Polar metabolites and lipids in kidney of sedentary adult male F344 rats

This page covers kidney tissue from adult male Fischer 344 rats kept sedentary as controls during an eight-week treadmill endurance training programme, handled on the trained group's schedule but on a treadmill set to zero speed. Metabolites were extracted with an acidified organic solvent and separated by hydrophilic interaction liquid chromatography before positive-ion mass spectrometry, a setup suited to amino acids, choline derivatives, acylcarnitines and phospholipids.

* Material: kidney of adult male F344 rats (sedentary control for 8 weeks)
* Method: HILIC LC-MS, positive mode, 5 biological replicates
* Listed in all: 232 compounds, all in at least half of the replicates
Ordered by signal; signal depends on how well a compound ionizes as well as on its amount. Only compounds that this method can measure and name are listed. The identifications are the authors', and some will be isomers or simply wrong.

* Phosphocholine
* Leucine
* Isoleucine
* Phenylalanine
* Valine
* Glycerophosphocholine
* SM 34:1;O2
* Carnitine
* SDMA
* CAR 2:0
* Betaine
* PC 36:2
* Tyrosine
* PE 38:4
* Tryptophan
* LPC 16:0
* Pantothenic acid
* PE 36:4
* ADMA
* DMGV
* Choline
* PC O-36:5
* Taurine
* PE P-36:5
* beta-Alanine
* PE P-38:5
* PE P-38:6
* SM 40:1;O2
* LPC 18:0
* PC O-38:6
* SM 34:2;O2
* Inosine
* Adenosine
* PC 30:0
* GABA
* Nicotinamide
* CAR 4:0
* PC 34:3
* PE 34:2
* Arginine
* PE 36:2
* PE 38:6
* Creatine
* PE 34:0
* Proline betaine
* PE P-38:7
* SM with a 18:0 acyl chain
* 2-Aminoisobutyric acid
* Tyramine
* PE P-36:3
* CAR 3:0
* Cer 18:1;O2/24:1
* CAR 5:0
* Phytosphingosine
* Lysine
* Gamma-butyrobetaine
* Glutamine
* CAR 16:0
* Thiamine
* Histidine
* PC P-38:7
* Sphingosine
* Xanthine
* LPC 18:2
* Proline
* Biliverdin
* Cystine
* LPC 20:4
* Glutamic acid
* SM with a 18:1 acyl chain
* PE P-40:7
* CAR 20:4
* Creatinine
* 5'-Methylthioadenosine
* Trigonelline
* LPE 20:4
* Cytidine
* LPE 18:0
* 1-Methylnicotinamide
* Pantothenol
* LPC 18:1
* CAR 18:1
* CAR 18:0
* CAR 14:0
* Glutathione
* PC 32:2
* PC O-34:3
* Deoxycytidine
* 3-Methylhistidine
* CAR 18:2
* Cer 18:1;O2/16:0
* SM 38:1;O2
* LPE 16:0
* PE 40:6
* PE P-34:2
* N1-Acetylspermidine
* LPC 18:3
* LPC P-16:1
* Methionine sulfoxide
* N6,N6,N6-Trimethyllysine
* CAR 26:0
* Phenylacetylglycine
* Hippuric acid
* PE P-34:3
* 2'-O-Methyladenosine
* Guanosine
* PC 34:4
* NMMA
* CAR 4:0;OH
* LPE 20:0
* Methionine
* LPE 18:1
* Pro-Gly
* N2,N2-Dimethylguanosine
* Imidazolepropionic acid
* Aspartic acid
* CAR 14:1
* N-Acetylserotonin
* 3-Guanidinopropionic acid
* 5-Methylcytidine
* Alanine
* Glycocholic acid
* CAR 20:0
* Xanthosine
* CAR 6:0
* Sphinganine
* CAR 12:0
* LPC 24:0
* LPC 22:6
* S-Adenosylmethionine
* 4-Pyridoxic acid
* Glycine
* Guanidoacetic acid
* Allantoin
* Ornithine
* CAR 8:0
* N6-Acetyllysine
* Histamine
* N4-Acetylcytidine
* 1-Methylhistamine
* Asparagine
* CAR 16:0;OH
* 5-Methylcytosine
* LPC 16:1
* CAR 14:2
* S-Adenosylhomocysteine
* Urocanic acid
* N-Acetylornithine
* Homoarginine
* Hydroxyproline
* PS P-36:2
* CAR 7:0
* CAR 10:0
* Hypotaurine
* Threonine
* CAR 18:1;OH
* 4-Acetamidobutanoic acid
* 7-Methylguanine
* LPC 20:3
* LPC P-18:1
* 4-Guanidinobutanoic acid
* Linoleoyl ethanolamide
* Pipecolic acid
* Putrescine
* Citrulline
* CAR 5:1
* 1-Methyladenosine
* LPE 18:3
* SM with a 14:0 acyl chain
* LPC 14:0
* LPC 22:5
* N-Acetylleucine
* CAR 5:0;DC
* LPE 22:6
* Dimethylglycine
* 21-Deoxycortisol
* 4-Aminohippuric acid
* CAR DC 3:0;Me
* N1-Methyl-2-pyridone-5-carboxamide
* N-Carbamoyl-beta-alanine
* N-Methylproline
* CAR 12:1
* Leu-Gly
* CAR 3:0;DC
* N-Acetylhistamine
* Uric acid
* 5-Hydroxytryptophol
* LPE 18:2
* N-Acetylgalactosamine
* Acetylcholine
* Methylimidazoleacetic acid
* Alloisoleucine
* Kynurenic acid
* Phenylacetylglutamine
* N-alpha-Acetylarginine
* Pterin
* Serine
* Pseudouridine
* LPC 20:5
* Anserine
* N-Acetylglutamine
* LPC 22:4
* C-Glycosyltryptophan
* Biopterin
* Deoxyadenosine
* Cadaverine
* LPC 20:1
* N6-Methyllysine
* Imidazoleacetic acid
* Tryptamine
* Ala-Ala
* Pyridoxamine
* Cinnamoylglycine
* Serotonin
* N-Acetylputrescine
* N-Acetylcysteine
* Homocitrulline
* Biotin
* Acisoga
* 1-Methylguanosine
* Arachidoyl ethanolamide
* N-Lauroylglycine
* N-Acetyltryptophan
* Methylguanidine
* N-Acetylhistidine
* Glutamyl-lysine
* 1-Methylguanine
* N6,N6-Dimethyllysine
* 3-Methoxytyramine
* Cortisol
* 2'-Deoxyuridine
* N-Acetylmethionine

Phosphocholine gives by far the largest signal, partly because quaternary ammonium compounds ionize very efficiently in positive mode. Free carnitine and acetylcarnitine (CAR 2:0) sit near the top, consistent with the kidney's reliance on fatty acid oxidation, and the osmolytes glycerophosphocholine and betaine are also prominent.